Title: LOC541946 (Glycine cleavage system P protein) in Zea mays

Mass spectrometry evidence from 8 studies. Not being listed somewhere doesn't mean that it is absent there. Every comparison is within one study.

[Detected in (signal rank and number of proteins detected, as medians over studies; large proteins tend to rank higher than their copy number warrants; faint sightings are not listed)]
• root (Zea mays with Herbaspirillum seropedicae)  no. 290 of 1000 (1 study)
• root  no. 410 of 1000 (5 studies, 190 to 3500)
• leaf  no. 720 of 1500 (3 studies, 230 to 900)

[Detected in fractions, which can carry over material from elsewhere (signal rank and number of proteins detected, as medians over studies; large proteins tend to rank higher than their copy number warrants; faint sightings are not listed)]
• leaf, depleted of abundant proteins  no. 580 of 2100 (1 study)

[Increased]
• low nitrogen (10% N) vs high nitrogen (100% N) — leaves of popcorn inbred line P2 (high nitrogen use efficiency) at V6 stage — 1.9-fold (n=3)

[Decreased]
• drought (10 days) vs well-watered, in inbred B73 — RuBisCO-depleted leaf extracts of maize inbred B73 — 2-fold (n=3)
• PEG osmotic stress vs control in sensitive line — leaves of popcorn maize seedlings of the osmotic-sensitive inbred line 1877-3 — 2.1-fold (n=3)